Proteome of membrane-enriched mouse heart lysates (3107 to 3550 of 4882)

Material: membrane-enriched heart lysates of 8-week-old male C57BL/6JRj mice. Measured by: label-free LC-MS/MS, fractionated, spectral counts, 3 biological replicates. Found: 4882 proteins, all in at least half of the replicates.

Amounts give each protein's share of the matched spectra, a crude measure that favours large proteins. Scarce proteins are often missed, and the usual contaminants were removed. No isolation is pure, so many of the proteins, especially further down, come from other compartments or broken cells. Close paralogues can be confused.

3107. Vps52 [Q8C754] | 34 ppm
3108. Itch [Q8C863] | 34 ppm
3109. Gsk3b [Q9WV60] | 34 ppm
3110. Adrm1 [Q9JKV1] | 34 ppm
3111. Hsd17b7 [O88736] | 34 ppm
3112. Tacc1 [Q6Y685] | 34 ppm
3113. Dcaf6 [Q9DC22] | 34 ppm
3114. Sgce [O70258] | 34 ppm
3115. Kalrn [A2CG49] | 34 ppm
3116. Adck5 [Q80V03] | 34 ppm
3117. Jph1 [Q9ET80] | 34 ppm
3118. Arpc5 [Q9CPW4] | 34 ppm
3119. Sts [P50427] | 34 ppm
3120. Rab3d [P35276] | 34 ppm
3121. Mvb12b [Q6KAU4] | 34 ppm
3122. Chid1 [Q922Q9] | 34 ppm
3123. Otud4 [B2RRE7] | 34 ppm
3124. Tmed1 [Q3V009] | 34 ppm
3125. Clec10a [P49300] | 34 ppm
3126. Mapre3 [Q6PER3] | 34 ppm
3127. Mrps10 [Q80ZK0] | 34 ppm
3128. Dnm3 [Q8BZ98] | 34 ppm
3129. Cacna2d2 [Q6PHS9] | 34 ppm
3130. Rab31 [Q921E2] | 34 ppm
3131. Aasdhppt [Q9CQF6] | 34 ppm
3132. Cpd [O89001] | 34 ppm
3133. Col4a2 [P08122] | 34 ppm
3134. Dgke [Q9R1C6] | 34 ppm
3135. Rptor [Q8K4Q0] | 34 ppm
3136. Sephs1 [Q8BH69] | 34 ppm
3137. Mbnl1 [Q9JKP5] | 34 ppm
3138. Mtfr1 [Q99MB2] | 34 ppm
3139. Tmem63b [Q3TWI9] | 34 ppm
3140. Pnkd [Q69ZP3] | 34 ppm
3141. Chmp7 [Q8R1T1] | 34 ppm
3142. Brcc3 [P46737] | 34 ppm
3143. Nup85 [Q8R480] | 34 ppm
3144. Coa5 [Q99M07] | 34 ppm
3145. Pef1 [Q8BFY6] | 34 ppm
3146. Akr1b7 [P21300] | 34 ppm
3147. Cc2d1b [Q8BRN9] | 34 ppm
3148. Ptma [P26350] | 34 ppm
3149. Coro2b [Q8BH44] | 34 ppm
3150. Gab1 [Q9QYY0] | 34 ppm
3151. Anapc4 [Q91W96] | 34 ppm
3152. Rpl11 [Q9CXW4] | 34 ppm
3153. Rab8a [P55258] | 34 ppm
3154. Pigt [Q8BXQ2] | 34 ppm
3155. Psmb7 [P70195] | 33 ppm
3156. Plcg2 [Q8CIH5] | 33 ppm
3157. Selenof [Q9ERR7] | 33 ppm
3158. Sh3gl1 [Q62419] | 33 ppm
3159. Atp6v1d [P57746] | 33 ppm
3160. Nherf1 [P70441] | 33 ppm
3161. Uba5 [Q8VE47] | 33 ppm
3162. Wdr41 [Q3UDP0] | 33 ppm
3163. Tprg1l [Q9DBS2] | 33 ppm
3164. Tnfaip8 [Q921Z5] | 33 ppm
3165. Ppp1r9b [Q6R891] | 33 ppm
3166. Itfg1 [Q99KW9] | 33 ppm
3167. Plxdc2 [Q9DC11] | 33 ppm
3168. Cox10 [Q8CFY5] | 33 ppm
3169. Atp6v1f [Q9D1K2] | 33 ppm
3170. Clec1b [Q9JL99] | 33 ppm
3171. Itih5 [Q8BJD1] | 33 ppm
3172. Metap1d [Q9CPW9] | 33 ppm
3173. Gak [Q99KY4] | 33 ppm
3174. Abraxas2 [Q3TCJ1] | 33 ppm
3175. Mrps17 [Q9CQE3] | 33 ppm
3176. Plbd1 [Q8VCI0] | 33 ppm
3177. Efnb1 [P52795] | 33 ppm
3178. Raver1 [Q9CW46] | 33 ppm
3179. Vipas39 [Q8BGQ1] | 33 ppm
3180. Cog4 [Q8R1U1] | 33 ppm
3181. Prkcd [P28867] | 33 ppm
3182. Q91V76 Ester hydrolase C11orf54 homolog | 33 ppm
3183. Slc4a4 [O88343] | 33 ppm
3184. Pgam5 [Q8BX10] | 33 ppm
3185. Phgdh [Q61753] | 33 ppm
3186. Edf1 [Q9JMG1] | 33 ppm
3187. Ddah1 [Q9CWS0] | 33 ppm
3188. Jmy [Q9QXM1] | 33 ppm
3189. Nub1 [P54729] | 33 ppm
3190. Tmtc3 [Q8BRH0] | 33 ppm
3191. Acsl4 [Q9QUJ7] | 33 ppm
3192. Rnf207 [Q3V3A7] | 33 ppm
3193. Anp32e [P97822] | 33 ppm
3194. Cdnf [Q8CC36] | 33 ppm
3195. Lamtor2 [Q9JHS3] | 33 ppm
3196. Prkd2 [Q8BZ03] | 33 ppm
3197. Cdv3 [Q4VAA2] | 33 ppm
3198. Stau2 [Q8CJ67] | 33 ppm
3199. Gng11 [P61953] | 32 ppm
3200. Nudt19 [P11930] | 32 ppm
3201. C4bpa [P08607] | 32 ppm
3202. Otud6b [Q8K2H2] | 32 ppm
3203. Scyl1 [Q9EQC5] | 32 ppm
3204. Pofut2 [Q8VHI3] | 32 ppm
3205. Bag1 [Q60739] | 32 ppm
3206. Nup107 [Q8BH74] | 32 ppm
3207. Mrpl33 [Q9CQP0] | 32 ppm
3208. Pde4a [O89084] | 32 ppm
3209. Ero1a [Q8R180] | 32 ppm
3210. Mfap5 [Q9QZJ6] | 32 ppm
3211. Sbk2 [P0C5K1] | 32 ppm
3212. Slc2a3 [P32037] | 32 ppm
3213. Pelo [Q80X73] | 32 ppm
3214. Ambp [Q07456] | 32 ppm
3215. Vti1a [O89116] | 32 ppm
3216. Trmt112 [Q9DCG9] | 32 ppm
3217. Polr2a [P08775] | 32 ppm
3218. Rab8b [P61028] | 32 ppm
3219. Pus1 [Q9WU56] | 32 ppm
3220. Ubxn4 [Q8VCH8] | 32 ppm
3221. Selenoo [Q9DBC0] | 32 ppm
3222. Nedd1 [P33215] | 32 ppm
3223. Ago1 [Q8CJG1] | 32 ppm
3224. Rnf14 [Q9JI90] | 32 ppm
3225. P3h1 [Q3V1T4] | 32 ppm
3226. Basp1 [Q91XV3] | 32 ppm
3227. Hmox1 [P14901] | 32 ppm
3228. Cotl1 [Q9CQI6] | 32 ppm
3229. Ighg1 [P01868] | 32 ppm
3230. Selenoh [Q3UQA7] | 32 ppm
3231. Slfn5 [Q8CBA2] | 32 ppm
3232. Ccar2 [Q8VDP4] | 32 ppm
3233. Isyna1 [Q9JHU9] | 32 ppm
3234. Hopx [Q8R1H0] | 31 ppm
3235. Antkmt [Q501J2] | 31 ppm
3236. Nenf [Q9CQ45] | 31 ppm
3237. Lrrfip1 [Q3UZ39] | 31 ppm
3238. Galk2 [Q68FH4] | 31 ppm
3239. Eif3k [Q9DBZ5] | 31 ppm
3240. Noa1 [Q9JJG9] | 31 ppm
3241. Zc3hav1 [Q3UPF5] | 31 ppm
3242. Ssr3 [Q9DCF9] | 31 ppm
3243. Abca6 [Q8K441] | 31 ppm
3244. Serpina10 [Q8R121] | 31 ppm
3245. Dnajb5 [O89114] | 31 ppm
3246. Dipk2a [Q3USZ8] | 31 ppm
3247. Dnajc8 [Q6NZB0] | 31 ppm
3248. Scamp2 [Q9ERN0] | 31 ppm
3249. Pf4 [Q9Z126] | 31 ppm
3250. Commd9 [Q8K2Q0] | 31 ppm
3251. Tstd3 [Q9D0B5] | 31 ppm
3252. Dnajc9 [Q91WN1] | 31 ppm
3253. Ube2v2 [Q9D2M8] | 31 ppm
3254. Srsf6 [Q3TWW8] | 31 ppm
3255. Rfk [Q8CFV9] | 31 ppm
3256. Ptpn23 [Q6PB44] | 31 ppm
3257. Mpdz [Q8VBX6] | 31 ppm
3258. Samd4a [Q8CBY1] | 31 ppm
3259. Larp1 [Q6ZQ58] | 31 ppm
3260. Rbm3 [O89086] | 31 ppm
3261. Timm17b [Q9Z0V7] | 31 ppm
3262. Tbc1d24 [Q3UUG6] | 31 ppm
3263. Mon2 [Q80TL7] | 31 ppm
3264. Cirbp [P60824] | 31 ppm
3265. Znfx1 [Q8R151] | 31 ppm
3266. Nck1 [Q99M51] | 31 ppm
3267. Sms [P97355] | 31 ppm
3268. Stk11 [Q9WTK7] | 31 ppm
3269. Yif1b [Q9CX30] | 31 ppm
3270. Gbp3 [Q61107] | 31 ppm
3271. Tsc2 [Q61037] | 31 ppm
3272. Xpnpep3 [B7ZMP1] | 31 ppm
3273. Iah1 [Q9DB29] | 31 ppm
3274. Hexa [P29416] | 31 ppm
3275. Pyurf [Q9D1C3] | 31 ppm
3276. Extl2 [Q9ES89] | 31 ppm
3277. Ptprb [B2RU80] | 31 ppm
3278. Prpsap1 [Q9D0M1] | 31 ppm
3279. Triobp [Q99KW3] | 31 ppm
3280. Pkp4 [Q68FH0] | 31 ppm
3281. Mtg1 [Q8R2R6] | 31 ppm
3282. Lgmn [O89017] | 31 ppm
3283. Egln1 [Q91YE3] | 31 ppm
3284. Dnajb6 [O54946] | 30 ppm
3285. Vps51 [Q3UVL4] | 30 ppm
3286. Fn3krp [Q8K274] | 30 ppm
3287. Smyd2 [Q8R5A0] | 30 ppm
3288. Ccdc69 [Q3TCJ8] | 30 ppm
3289. Mrpl17 [Q9D8P4] | 30 ppm
3290. Ttll12 [Q3UDE2] | 30 ppm
3291. Mcfd2 [Q8K5B2] | 30 ppm
3292. Prph [P15331] | 30 ppm
3293. Psme4 [Q5SSW2] | 30 ppm
3294. Cdk5rap3 [Q99LM2] | 30 ppm
3295. Mocs1 [Q5RKZ7] | 30 ppm
3296. Dock1 [Q8BUR4] | 30 ppm
3297. Cmtr1 [Q9DBC3] | 30 ppm
3298. Rufy3 [Q9D394] | 30 ppm
3299. Raf1 [Q99N57] | 30 ppm
3300. St3gal5 [O88829] | 30 ppm
3301. Wdr77 [Q99J09] | 30 ppm
3302. Pts [Q9R1Z7] | 30 ppm
3303. Agpat1 [O35083] | 30 ppm
3304. Ptdss1 [Q99LH2] | 30 ppm
3305. Uqcc4 [Q6RUT7] | 30 ppm
3306. Rps6ka5 [Q8C050] | 30 ppm
3307. Pabpn1 [Q8CCS6] | 30 ppm
3308. Npc1 [O35604] | 30 ppm
3309. Rabgef1 [Q9JM13] | 30 ppm
3310. Mrpl51 [Q9CPY1] | 30 ppm
3311. Yap1 [P46938] | 30 ppm
3312. Tmem223 [Q9CQE2] | 30 ppm
3313. Man2c1 [Q91W89] | 30 ppm
3314. Chmp2a [Q9DB34] | 30 ppm
3315. Pltp [P55065] | 30 ppm
3316. Capn5 [O08688] | 30 ppm
3317. Snrnp40 [Q6PE01] | 30 ppm
3318. Sspn [Q62147] | 30 ppm
3319. Cox4i2 [Q91W29] | 30 ppm
3320. Twsg1 [Q9EP52] | 30 ppm
3321. Ncoa5 [Q91W39] | 29 ppm
3322. Mrpl30 [Q9D7N6] | 29 ppm
3323. Ptpn12 [P35831] | 29 ppm
3324. Igsf8 [Q8R366] | 29 ppm
3325. Nolc1 [E9Q5C9] | 29 ppm
3326. Nup58 [Q8R332] | 29 ppm
3327. Ufc1 [Q9CR09] | 29 ppm
3328. Rps27l [Q6ZWY3] | 29 ppm
3329. Far1 [Q922J9] | 29 ppm
3330. Ptbp3 [Q8BHD7] | 29 ppm
3331. Rad23a [P54726] | 29 ppm
3332. Sec62 [Q8BU14] | 29 ppm
3333. Adprh [P54923] | 29 ppm
3334. Meak7 [Q8K0P3] | 29 ppm
3335. Cstf1 [Q99LC2] | 29 ppm
3336. Wdr7 [Q920I9] | 29 ppm
3337. Rpl29 [P47915] | 29 ppm
3338. Enoph1 [Q8BGB7] | 29 ppm
3339. Tigar [Q8BZA9] | 29 ppm
3340. Armt1 [A6H630] | 29 ppm
3341. Ik [Q9Z1M8] | 29 ppm
3342. Dnajc25 [A2ALW5] | 29 ppm
3343. Slc30a1 [Q60738] | 29 ppm
3344. Ctsz [Q9WUU7] | 29 ppm
3345. Ubqln2 [Q9QZM0] | 29 ppm
3346. Bloc1s1 [O55102] | 29 ppm
3347. Scly [Q9JLI6] | 29 ppm
3348. Atl1 [Q8BH66] | 29 ppm
3349. Llgl2 [Q3TJ91] | 29 ppm
3350. Sdcbp [O08992] | 29 ppm
3351. Htt [P42859] | 29 ppm
3352. Pdpk1 [Q9Z2A0] | 29 ppm
3353. Nudt5 [Q9JKX6] | 29 ppm
3354. Stk4 [Q9JI11] | 29 ppm
3355. Pbdc1 [Q9D0B6] | 29 ppm
3356. Plxna2 [P70207] | 29 ppm
3357. Adss2 [P46664] | 29 ppm
3358. U2af1 [Q9D883] | 29 ppm
3359. Fundc1 [Q9DB70] | 29 ppm
3360. Ushbp1 [Q8R370] | 29 ppm
3361. Tkfc [Q8VC30] | 29 ppm
3362. Fadd [Q61160] | 29 ppm
3363. Snf8 [Q9CZ28] | 29 ppm
3364. Efl1 [Q8C0D5] | 29 ppm
3365. Tubb3 [Q9ERD7] | 29 ppm
3366. Mta1 [Q8K4B0] | 29 ppm
3367. Plxna4 [Q80UG2] | 29 ppm
3368. Gng2 [P63213] | 29 ppm
3369. Nr3c1 [P06537] | 29 ppm
3370. Cops7b [Q8BV13] | 29 ppm
3371. Sdf2 [Q9DCT5] | 29 ppm
3372. D17h6s53e [Q9Z1R4] | 29 ppm
3373. Sipa1 [P46062] | 29 ppm
3374. Smim8 [Q9CQQ0] | 29 ppm
3375. Sin3a [Q60520] | 29 ppm
3376. Pbrm1 [Q8BSQ9] | 29 ppm
3377. Nrdc [Q8BHG1] | 29 ppm
3378. Hdgfl2 [Q3UMU9] | 28 ppm
3379. Comp [Q9R0G6] | 28 ppm
3380. Pcp4l1 [Q6W8Q3] | 28 ppm
3381. Hycc1 [Q6P9N1] | 28 ppm
3382. Elmod2 [Q8BGF6] | 28 ppm
3383. Aprt [P08030] | 28 ppm
3384. Pfdn1 [Q9CWM4] | 28 ppm
3385. Hmga1 [P17095] | 28 ppm
3386. Cox19 [Q8K0C8] | 28 ppm
3387. P03987 Ig gamma-3 chain C region | 28 ppm
3388. Pycr2 [Q922Q4] | 28 ppm
3389. Fkbp7 [O54998] | 28 ppm
3390. Aup1 [P70295] | 28 ppm
3391. Acss2 [Q9QXG4] | 28 ppm
3392. Tmem30a [Q8VEK0] | 28 ppm
3393. Rac2 [Q05144] | 28 ppm
3394. Il16 [O54824] | 28 ppm
3395. Stat5a [P42230] | 28 ppm
3396. Q8WUR0 Protein C19orf12 homolog | 28 ppm
3397. Lrrc20 [Q8CI70] | 28 ppm
3398. Thbs4 [Q9Z1T2] | 28 ppm
3399. Trdn [E9Q9K5] | 28 ppm
3400. Cog1 [Q9Z160] | 28 ppm
3401. Tom1l1 [Q923U0] | 28 ppm
3402. Sptlc2 [P97363] | 28 ppm
3403. Ctcf [Q61164] | 28 ppm
3404. Bcl2l1 [Q64373] | 28 ppm
3405. Q0VG49 Uncharacterized protein C15orf61 homolog | 28 ppm
3406. Brk1 [Q91VR8] | 28 ppm
3407. Gba1 [P17439] | 28 ppm
3408. Gpt2 [Q8BGT5] | 28 ppm
3409. Atp11c [Q9QZW0] | 28 ppm
3410. Cdkn2c [Q60772] | 28 ppm
3411. Hebp1 [Q9R257] | 28 ppm
3412. Mrpl57 [Q9CQF8] | 28 ppm
3413. Rab27b [Q99P58] | 27 ppm
3414. Actr10 [Q9QZB7] | 27 ppm
3415. Rpl36a [P83882] | 27 ppm
3416. Tars3 [Q8BLY2] | 27 ppm
3417. Alg5 [Q9DB25] | 27 ppm
3418. Psph [Q99LS3] | 27 ppm
3419. Nras [P08556] | 27 ppm
3420. Epm2aip1 [Q8VEH5] | 27 ppm
3421. Wdr45b [Q9CR39] | 27 ppm
3422. Sfxn5 [Q925N0] | 27 ppm
3423. Mto1 [Q923Z3] | 27 ppm
3424. Mospd2 [Q9CWP6] | 27 ppm
3425. Pspc1 [Q8R326] | 27 ppm
3426. Gpaa1 [Q9WTK3] | 27 ppm
3427. Tbc1d1 [Q60949] | 27 ppm
3428. Ranbp3 [Q9CT10] | 27 ppm
3429. Gucy1a1 [Q9ERL9] | 27 ppm
3430. Cd99l2 [Q8BIF0] | 27 ppm
3431. Adprs [Q8CG72] | 27 ppm
3432. Babam2 [Q8K3W0] | 27 ppm
3433. Tbc1d10b [Q8BHL3] | 27 ppm
3434. Ppp6c [Q9CQR6] | 27 ppm
3435. Dpp9 [Q8BVG4] | 27 ppm
3436. Ptp4a3 [Q9D658] | 27 ppm
3437. Plaat3 [Q8R3U1] | 27 ppm
3438. Ddrgk1 [Q80WW9] | 27 ppm
3439. Klhl40 [Q9D783] | 27 ppm
3440. Ptcd2 [Q8R3K3] | 27 ppm
3441. Poglut2 [Q9JHP7] | 27 ppm
3442. Os9 [Q8K2C7] | 27 ppm
3443. Tmem242 [Q8VCR3] | 27 ppm
3444. Arfgap3 [Q9D8S3] | 27 ppm
3445. Gid8 [Q9D7M1] | 27 ppm
3446. Plgrkt [Q9D3P8] | 27 ppm
3447. Ankfy1 [Q810B6] | 27 ppm
3448. Mydgf [Q9CPT4] | 27 ppm
3449. Pkia [P63248] | 27 ppm
3450. Dr1 [Q91WV0] | 27 ppm
3451. Rexo2 [Q9D8S4] | 27 ppm
3452. Armc6 [Q8BNU0] | 27 ppm
3453. Acap2 [Q6ZQK5] | 27 ppm
3454. Bin1 [O08539] | 27 ppm
3455. Rida [P52760] | 27 ppm
3456. Pik3r1 [P26450] | 27 ppm
3457. Pnpla7 [A2AJ88] | 27 ppm
3458. Slc25a26 [Q5U680] | 27 ppm
3459. Smco1 [Q8CEZ1] | 27 ppm
3460. Lmf2 [Q8C3X8] | 27 ppm
3461. Chchd1 [Q9CQA6] | 27 ppm
3462. Map1s [Q8C052] | 27 ppm
3463. Naga [Q9QWR8] | 27 ppm
3464. Itgb6 [Q9Z0T9] | 27 ppm
3465. Cog3 [Q8CI04] | 27 ppm
3466. Ube2d3/Ube2d2 [P61079] | 27 ppm
3467. Xab2 [Q9DCD2] | 27 ppm
3468. Pcna [P17918] | 27 ppm, seen in 2 of 3
3469. Gpx8 [Q9D7B7] | 26 ppm
3470. Gorasp1 [Q91X51] | 26 ppm
3471. Sqstm1 [Q64337] | 26 ppm
3472. Q5EBG8 Uncharacterized protein C1orf50 homolog | 26 ppm
3473. Cryl1 [Q99KP3] | 26 ppm
3474. Ahctf1 [Q8CJF7] | 26 ppm
3475. Ntmt1 [Q8R2U4] | 26 ppm
3476. Coq4 [Q8BGB8] | 26 ppm
3477. Uap1 [Q91YN5] | 26 ppm
3478. Magoh/Magohb [P61327] | 26 ppm
3479. Wdr48 [Q8BH57] | 26 ppm
3480. Cpsf2 [O35218] | 26 ppm
3481. Washc2 [Q6PGL7] | 26 ppm
3482. Shoc2 [O88520] | 26 ppm
3483. Scara5 [Q8K299] | 26 ppm
3484. Golm1 [Q91XA2] | 26 ppm
3485. Erlin1 [Q91X78] | 26 ppm
3486. S100a6 [P14069] | 26 ppm
3487. Lypla2 [Q9WTL7] | 26 ppm
3488. Frmd5 [Q6P5H6] | 26 ppm
3489. Emc9 [Q9DB76] | 26 ppm
3490. Mrpl32 [Q9DCI9] | 26 ppm
3491. Lman2l [P59481] | 26 ppm
3492. Cog7 [Q3UM29] | 26 ppm
3493. Commd4 [Q9CQ02] | 26 ppm
3494. P06330 Ig heavy chain V region AC38 205.12 | 26 ppm
3495. Rp2 [Q9EPK2] | 26 ppm
3496. Sult1a1 [P52840] | 26 ppm
3497. Ptcd1 [Q8C2E4] | 26 ppm
3498. Gipc1 [Q9Z0G0] | 26 ppm
3499. Cant1 [Q8VCF1] | 26 ppm
3500. Abcd4 [O89016] | 26 ppm
3501. Rgl2 [Q61193] | 26 ppm
3502. Gga2 [Q6P5E6] | 26 ppm
3503. Rab3b [Q9CZT8] | 26 ppm
3504. Col4a1 [P02463] | 26 ppm
3505. Spryd7 [Q3TFQ1] | 26 ppm
3506. Lyve1 [Q8BHC0] | 26 ppm
3507. Fam177a1 [Q8BR63] | 26 ppm
3508. Htra1 [Q9R118] | 26 ppm
3509. Inpp4b [Q6P1Y8] | 26 ppm
3510. Mki67 [E9PVX6] | 26 ppm
3511. Fam3c [Q91VU0] | 26 ppm
3512. Eif4ebp1 [Q60876] | 26 ppm
3513. Osbpl1a [Q91XL9] | 26 ppm
3514. Specc1l [Q2KN98] | 26 ppm
3515. Dgat2 [Q9DCV3] | 26 ppm
3516. Stag1 [Q9D3E6] | 25 ppm
3517. C8g [Q8VCG4] | 25 ppm
3518. Alcam [Q61490] | 25 ppm
3519. Atpsckmt [Q9D1Z3] | 25 ppm
3520. Wdr11 [Q8K1X1] | 25 ppm
3521. Degs1 [O09005] | 25 ppm
3522. Uck1 [P52623] | 25 ppm
3523. Stk38l [Q7TSE6] | 25 ppm
3524. Ago3 [Q8CJF9] | 25 ppm, seen in 2 of 3
3525. Washc4 [Q3UMB9] | 25 ppm
3526. Tnpo3 [Q6P2B1] | 25 ppm
3527. Tubgcp2 [Q921G8] | 25 ppm
3528. Ado [Q6PDY2] | 25 ppm
3529. Nucb2 [P81117] | 25 ppm
3530. Pex13 [Q9D0K1] | 25 ppm
3531. Podn [Q7TQ62] | 25 ppm
3532. Abcb6 [Q9DC29] | 25 ppm
3533. Stradb [Q8K4T3] | 25 ppm
3534. Setd7 [Q8VHL1] | 25 ppm
3535. Epn3 [Q91W69] | 25 ppm
3536. Cox11 [Q6P8I6] | 25 ppm
3537. Anp32b [Q9EST5] | 25 ppm
3538. Rhbdf1 [Q6PIX5] | 25 ppm
3539. Tcerg1 [Q8CGF7] | 25 ppm
3540. Fem1aa/Fem1al [Q9Z2G1] | 25 ppm
3541. Rcc2 [Q8BK67] | 25 ppm
3542. Carm1 [Q9WVG6] | 25 ppm
3543. Ppfibp2 [O35711] | 25 ppm
3544. Pex10 [B1AUE5] | 25 ppm
3545. Wdr26 [Q8C6G8] | 25 ppm
3546. Lpcat3 [Q91V01] | 25 ppm
3547. Atp9a [O70228] | 25 ppm
3548. Ubap2 [Q91VX2] | 25 ppm
3549. Pcolce [Q61398] | 25 ppm
3550. Gpihbp1 [Q9D1N2] | 25 ppm